## gmap-1 – GM2 Activator Protein family member in Caenorhabditis elegans [G5ECE7]

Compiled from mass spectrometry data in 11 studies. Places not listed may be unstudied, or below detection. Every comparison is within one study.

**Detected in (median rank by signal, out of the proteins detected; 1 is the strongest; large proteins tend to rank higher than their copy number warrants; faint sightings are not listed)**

  whole organism [no. 1100 of 5100 (3 studies, 860 to 2100)]
  L4 larva [no. 720 of 1700 (1 study)]
  embryo [no. 770 of 1900 (1 study)]
  whole animal [no. 1300 of 4700 (2 studies, 1000 to 1500)]
  whole body [no. 1200 of 1800 (3 studies, 450 to 1400)]

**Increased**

  day 6 vs day 0, wild type, in insoluble protein aggregates from Caenorhabditis elegans: 2.3x (n=3)
  metformin (100 mM) vs untreated, in wild-type worms, in whole wild-type Caenorhabditis elegans worms grown on E. coli: 1.9x (n=3)